== Origin recognition complex subunit 1 (Orc1), Mus musculus ==

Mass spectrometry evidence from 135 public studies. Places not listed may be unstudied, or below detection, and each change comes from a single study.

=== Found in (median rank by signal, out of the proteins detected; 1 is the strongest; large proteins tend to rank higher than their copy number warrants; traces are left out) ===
* CGR8 cells | #490 of 6000 (1 study)
* spermatocytes | #1100 of 7000 (1 study)
* MH22a cells | #1100 of 6300 (1 study)
* spermatogonia | #1400 of 5900 (2 studies, 1300 to 1500)
* retinal progenitor cells | #1300 of 4700 (1 study)
* pluripotent stem cells | #1500 of 7000 (1 study)
* pre-B cells | #1200 of 3100 (1 study)
* gastruloids | #1500 of 5000 (1 study)
* B cells | #1900 of 7500 (1 study)
* Th2 cells | #1900 of 7200 (2 studies, 1700 to 2200)
* embryonic stem cells | #1600 of 5000 (20 studies, middle half 1300 to 1800)
* B16-F10 cells | #2200 of 7400 (1 study)
* lymph node T cells | #2100 of 7000 (1 study)
* Th17 cells | #2000 of 6000 (1 study)
* spinal cord macrophages | #2500 of 8400 (1 study)
* immortalized macrophages | #2100 of 4900 (1 study)
* activated CD4+ T cells | #2100 of 4600 (2 studies, 1300 to 2800)
* N9 microglia | #2500 of 6300 (1 study)
* head | #2400 of 5800 (1 study)
* cytotoxic T cells | #2600 of 6600 (5 studies, 2000 to 4000)
* MEF cells | #2400 of 5100 (1 study)
* ML-1 cells | #2900 of 7000 (1 study)
* embryo | #2600 of 5400 (2 studies, 2100 to 3100)
* CD8+ T cells | #2900 of 6800 (7 studies, 1800 to 3600)
* spleen | #3300 of 8300 (2 studies, 2500 to 4100)
* blood progenitor cells | #3400 of 8300 (1 study)
* Ba/F3 cells | #2700 of 5300 (2 studies, 2500 to 2900)
* E0771 cells | #3000 of 6000 (1 study)
* NIH-3T3 cells | #3300 of 6800 (3 studies, 2200 to 4600)
* embryo head | #3400 of 7400 (1 study)
* Neuro-2a cells | #3400 of 7200 (2 studies, 3300 to 3600)
* T cells | #3300 of 6800 (2 studies, 3000 to 3700)
* somites | #3500 of 7500 (1 study)
* anterior presomitic mesoderm | #3600 of 7500 (1 study)
* muscle stem cells | #3400 of 6900 (1 study)
* CD4+ T cells | #3600 of 7200 (4 studies, 3200 to 3600)
* embryonic fibroblasts | #3500 of 6900 (9 studies, middle half 3300 to 3700)
* fetal liver HSPCs | #2600 of 3800 (1 study)
* induced regulatory T cells | #2600 of 3800 (1 study)
* posterior presomitic mesoderm | #3700 of 7400 (1 study)
* Hepa 1-6 cells | #4000 of 7800 (1 study)
* colon epithelial cells | #4100 of 7700 (1 study)
* J774A.1 cells | #3700 of 5900 (1 study)
* activated B cells | #4300 of 7800 (2 studies, 3200 to 5400)
* bone marrow-derived macrophages | #4400 of 7800 (1 study)
* pancreatic cancer organoids | #3600 of 5100 (1 study)
* hematopoietic progenitor cells | #4100 of 6600 (1 study)
* NSC-34 cells | #4000 of 6300 (1 study)
* hepatoma cells | #4700 of 8600 (1 study)
* lung adenocarcinoma cells | #3800 of 5500 (1 study)
* mini-oocytes | #4100 of 6000 (1 study)
* IMG microglial cells | #4700 of 7700 (2 studies, 4500 to 4900)
* BV-2 cells | #4600 of 7100 (2 studies, 3900 to 5200)
* MutuDC cells | #4500 of 6400 (1 study)
* microglia | #5300 of 8500 (2 studies, 4400 to 6100)
* thymus | #5100 of 7900 (2 studies, 5100 to 5200)
* MIN6 cells | #5500 of 8300 (1 study)
* testis | #5900 of 8600 (1 study)

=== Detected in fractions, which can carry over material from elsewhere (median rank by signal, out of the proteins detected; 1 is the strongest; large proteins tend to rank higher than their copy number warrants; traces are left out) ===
* embryonic stem cells, mitotic chromosomes | #160 of 3100 (1 study)
* pluripotent stem cells, chromatin | #320 of 5600 (1 study)
* embryonic stem cells, chromatin | #340 of 3400 (6 studies, 300 to 580)
* embryonic stem cells, nuclear extract | #480 of 3200 (2 studies)
* early differentiated embryonic stem cells, chromatin | #650 of 4200 (1 study)
* epiblast stem cells, chromatin | #650 of 4000 (1 study)
* leptotene/zygotene spermatocytes, chromatin | #440 of 1700 (1 study)
* C2C12 cells, nucleus | #940 of 5800 (1 study)
* embryonic stem cells, nucleus | #860 of 4200 (3 studies, 750 to 1000)
* stem cells, chromatin | #1200 of 4600 (1 study)

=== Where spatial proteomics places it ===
* nuclear chromatin | E14TG2a cells
* chromatin | E14TG2a cells

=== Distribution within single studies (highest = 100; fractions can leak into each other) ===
* fractions of neural stem cells: nucleus 100, whole 31

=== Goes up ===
* LPS + IL-4 stimulation vs naive [primary B cells from mouse lymph nodes, activated in culture]: quantified only in LPS + IL-4 (n=3)
* LPS and IL-4 (24 h) vs naive [CD19+ B cells sorted from lymph nodes of adult C57BL/6 mice]: quantified only in LPS + IL-4 (n=3)
* anti-CD40 + IL-4 (40 h) vs naive [B cells purified from lymph nodes of adult C57BL/6 mice]: quantified only in CD40 + IL-4 (n=3)
* anti-IgM (40 h) vs naive [B cells purified from lymph nodes of adult C57BL/6 mice]: quantified only in IgM (n=3)
* anti-IgM + anti-CD40 (40 h) vs naive [B cells purified from lymph nodes of adult C57BL/6 mice]: quantified only in IgM + CD40 (n=3)
* anti-IgM + anti-CD40 + IL-4 (40 h) vs naive [B cells purified from lymph nodes of adult C57BL/6 mice]: quantified only in IgM + CD40 + IL-4 (n=3)
* anti-IgM + IL-4 (40 h) vs naive [B cells purified from lymph nodes of adult C57BL/6 mice]: quantified only in IgM + IL-4 (n=3)
* CD3/CD28 stimulation for 48 h vs not stimulated, Foxk1 knockout [CD8+ T cells from wild-type mice]: 7.3x (n=4)
* CRM12 C. rodentium-attached cells (6 dpi) vs uninfected [EpCAM+ colonic epithelial cells sorted from distal colon of C57BL/6 mice]: 1.3x (n=3)
* CYLD-deficient vs wild-type, day 4 of reprogramming [mouse embryonic fibroblasts and early iPSC colonies during reprogramming with Yamanaka factors]: 2.3x (n=3)
* Alpk3 W1538X mutant (control AAV9) vs wild type [hearts of adult C57BL/6J mice]: 2.1x (n=5)
* Ndufs4 knockout vs non-targeting control [allograft tumors of mouse melanoma cells grown in C57BL/6 mice]: 1.5x (n=4)
* 4F mini-oocytes (day 21) vs in vivo fully grown oocytes [oocyte-like cells (mini-oocytes) induced in culture from mouse embryonic stem cells vs fully grown oocytes collected from ovaries of mice]: 2.6x (n=3)
* early pachytene vs zygotene spermatocytes [sorted male germ cells from mouse testis]: 12x (n=3)

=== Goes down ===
* Eif4a1 knockout vs wild type [splenic B cells from Cd23-cre mice activated for 24 h on CD40L-expressing feeder cells with IL-4]: 2.1x (n=3)
* Myc knockout vs control [splenic follicular B cells from mice, sorted and activated in culture with anti-IgM and IL-4 for 24 h]: 2x (n=3)
* rapamycin vs no rapamycin, both with anti-IgM + anti-CD40 + IL-4 [primary B cells from mouse lymph nodes, activated in culture]: 2.3x (n=3)
* MYCi361 vs untreated, both activated [primary B cells from mouse lymph nodes]: 6.4x (n=3)
* Compound 27 Elovl1 inhibitor (7 days) vs vehicle [membrane fraction of bone marrow cells from INR leukemic mice co-cultured with bone marrow endothelial cells]: quantified only in 7 d vehicle (n=3)
* C. rodentium-attached vs non-attached cells, wild-type infection at 6 dpi [EpCAM+ colonic epithelial cells sorted from distal colon of C57BL/6 mice]: 1.5x (n=3)
* Elp3 knockout vs control, both with 50 nM rapamycin [mouse EPP2 pancreatic cancer cells with doxycycline-induced Cas9]: 1.6x (n=5)
* 50 nM rapamycin (40 h) vs DMSO in Ctu1 knockout cells [mouse EPP2 pancreatic cancer cells with doxycycline-induced Cas9]: 1.7x (n=5)
* 50 nM rapamycin (40 h) vs DMSO in Elp3 knockout cells [mouse EPP2 pancreatic cancer cells with doxycycline-induced Cas9]: 1.6x (n=5)
* 48 h vs 0 h [mouse embryonic stem cell-derived gastruloids]: 1.6x (n=3)
* 96 h vs 0 h [mouse embryonic stem cell-derived gastruloids]: 1.6x (n=3)
* 120 h vs 0 h [mouse embryonic stem cell-derived gastruloids]: 1.5x (n=3)
* IgE and IL-4 vs untreated [cultured primary mouse mast cells]: quantified only in untreated (n=4)
* IgE, IL-4 and IL-33 vs untreated [cultured primary mouse mast cells]: 1.7x (n=4)
* postnatal day 5 vs day 2 [oocytes isolated from mouse ovaries]: 2.6x (n=6)
* zygotene vs leptotene spermatocytes [sorted male germ cells from mouse testis]: 140x (n=3)
* 4 weeks vs 1 week of age [spleen of C57BL/6J mice]: 2.3x (n=10)
* 8 weeks vs 4 weeks of age [spleen of C57BL/6J mice]: 2.1x (n=10)

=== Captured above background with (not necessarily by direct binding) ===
* HA-IKZF1 wild-type pull-down vs control cells pull-down [anti-HA pull-downs from mouse B3 pre-B cells]: 27x (n=3)
* MBD1 MBD reader-BASU pull-down vs nuclear BASU alone [streptavidin pull-downs of nuclear lysates from mouse embryonic stem cells expressing BASU-tagged constructs]: 22x (n=4)
* flow-sorted mitotic chromosomes vs mitotic lysate pellet [mitotic lysate pellet of metaphase-arrested mouse E14Tg2a embryonic stem cells]: 7x (n=3)
* H3K9me3-targeted ProtA-Turbo vs IgG-targeted control, in Suv39h wild-type cells [streptavidin pull-downs after antibody-targeted ProtA-Turbo biotinylation in mouse embryonic stem cells]: 5.1x (n=2)
* H3K9me3-targeted ProtA-Turbo vs IgG-targeted control, in Suv39h1/2 double knockout cells [streptavidin pull-downs after antibody-targeted ProtA-Turbo biotinylation in mouse embryonic stem cells]: 3.4x (n=3)
* TET1 pull-down from wild-type cells vs Tet1 knockout cells [anti-TET1 ChIP-MS pull-downs from mouse embryonic stem cells grown in serum plus LIF]: 2.8x (n=3)
* TRF2 ChIP vs IgG ChIP [ChIP pull-downs of crosslinked chromatin from mouse R1E embryonic stem cells]: 13x (n=4)
* Flag-SUZ12-L pull-down vs untagged Suz12 knockout [anti-FLAG pull-downs from nuclear extracts of mouse embryonic stem cells]: 11x (n=3)

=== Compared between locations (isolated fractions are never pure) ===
* nuclear extract vs cytosolic fraction [fractions of E14 mouse embryonic stem cells]: quantified only in Nuclear extract (n=2)
* nucleus vs whole cell input [mouse neural stem cells]: 2.9x higher (n=4)

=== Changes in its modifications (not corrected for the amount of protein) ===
* S234 phosphorylation (Q9Z1N2): etoposide (0.5 µM, 4 h) vs untreated [mouse embryonic stem cells grown in SILAC medium]: 3.3x lower (n=2)
* S255 phosphorylation (Q9Z1N2): EPO vs untreated, wild-type JAK2 [mouse Ba/F3 pro-B cells expressing JAK2]: 2.6x lower (n=4)
* S255 phosphorylation (Q9Z1N2): ruxolitinib and EPO vs EPO alone, wild-type JAK2 [mouse Ba/F3 pro-B cells expressing JAK2]: 2.2x higher (n=4)
* S255 phosphorylation (Q9Z1N2): Ybx1 shRNA knockdown vs non-targeting shRNA [mouse Ba/F3 pro-B cells expressing JAK2 V617F]: 2.3x lower (n=4)
* S255 phosphorylation (Q9Z1N2): HBSS starvation (1 h) vs fed DMEM, in ULK1-re-expressing cells [ULK1/ULK2 double knockout mouse embryonic fibroblasts]: 2.1x higher (n=5)
* S255 phosphorylation (Q9Z1N2): 4OHT induction of cRAF-ErT2 (2 h) vs non-induced, both with DMSO [Erk1-knockout, Erk2-null mouse embryonic stem cells expressing analogue-sensitive Erk2 Q103A and inducible cRAF-ErT2]: 2x lower (n=3)
* S255 and/or S258 phosphorylation (Q9Z1N2): MEK inhibitor vs DMSO [mouse Ba/F3 pro-B cells expressing JAK2 V617F]: quantified only in DMSO (n=4)
* S258 phosphorylation (Q9Z1N2): EPO vs untreated, wild-type JAK2 [mouse Ba/F3 pro-B cells expressing JAK2]: 1.9x lower (n=4)
* S258 phosphorylation (Q9Z1N2): ruxolitinib and EPO vs EPO alone, wild-type JAK2 [mouse Ba/F3 pro-B cells expressing JAK2]: 2.2x higher (n=4)
* S258 phosphorylation (Q9Z1N2): Ybx1 shRNA knockdown vs non-targeting shRNA [mouse Ba/F3 pro-B cells expressing JAK2 V617F]: 2.4x lower (n=4)
* S258 phosphorylation (Q9Z1N2): 4OHT induction of cRAF-ErT2 (2 h) vs non-induced, both with DMSO [Erk1-knockout, Erk2-null mouse embryonic stem cells expressing analogue-sensitive Erk2 Q103A and inducible cRAF-ErT2]: 2.6x lower (n=3)
* S276 phosphorylation (Q9Z1N2): quizartinib (24 h) vs untreated [mouse Ba/F3 cells expressing FLT3-ITD with the insertion in the juxtamembrane domain]: 1.9x lower (n=4)
* S276 phosphorylation (Q9Z1N2): day 3 vs day 1 after plating, wild-type Erk1 [mouse NIH3T3 cell clones stably expressing human Erk1]: 3.1x lower (n=3)
* S332 phosphorylation (Q9Z1N2): HBSS starvation (1 h) vs fed DMEM, in ULK1-re-expressing cells [ULK1/ULK2 double knockout mouse embryonic fibroblasts]: 2.2x lower (n=5)
* S332 phosphorylation (Q9Z1N2): etoposide (0.5 µM, 4 h) vs untreated [mouse embryonic stem cells grown in SILAC medium]: 1.7x lower (n=2)
* S332 phosphorylation (Q9Z1N2): day 3 vs day 1 after plating, wild-type Erk1 [mouse NIH3T3 cell clones stably expressing human Erk1]: 2.8x lower (n=3)
* S332 phosphorylation (Q9Z1N2): day 3 vs day 1 after plating, Erk1 R84H [mouse NIH3T3 cell clones stably expressing human Erk1]: 3.2x lower (n=3)
* S332 phosphorylation (Q9Z1N2): Fgfr2 lacking exon 18 overexpression vs GFP [mouse NMuMG mammary epithelial cells stably expressing the indicated construct]: quantified only in GFP control (n=4)
* S376 phosphorylation (Q9Z1N2): EPO vs untreated, wild-type JAK2 [mouse Ba/F3 pro-B cells expressing JAK2]: 1.9x higher (n=4)
* S376 phosphorylation (Q9Z1N2): ruxolitinib and EPO vs EPO alone, wild-type JAK2 [mouse Ba/F3 pro-B cells expressing JAK2]: 7.3x lower (n=4)
* S376 phosphorylation (Q9Z1N2): Ybx1 shRNA knockdown vs non-targeting shRNA [mouse Ba/F3 pro-B cells expressing JAK2 V617F]: 2.1x higher (n=4)
* S377 phosphorylation (Q9Z1N2): EPO vs untreated, wild-type JAK2 [mouse Ba/F3 pro-B cells expressing JAK2]: 1.8x higher (n=4)
* S377 phosphorylation (Q9Z1N2): ruxolitinib and EPO vs EPO alone, wild-type JAK2 [mouse Ba/F3 pro-B cells expressing JAK2]: 6.9x lower (n=4)
* S377 phosphorylation (Q9Z1N2): Ybx1 shRNA knockdown vs non-targeting shRNA [mouse Ba/F3 pro-B cells expressing JAK2 V617F]: 2x higher (n=4)
* T349 phosphorylation (Q9Z1N2): etoposide (0.5 µM, 4 h) vs untreated [mouse embryonic stem cells grown in SILAC medium]: 3.4x lower (n=2)
* Y261 phosphorylation (Q9Z1N2): 4OHT induction of cRAF-ErT2 (2 h) vs non-induced, both with DMSO [Erk1-knockout, Erk2-null mouse embryonic stem cells expressing analogue-sensitive Erk2 Q103A and inducible cRAF-ErT2]: 1.9x lower (n=3)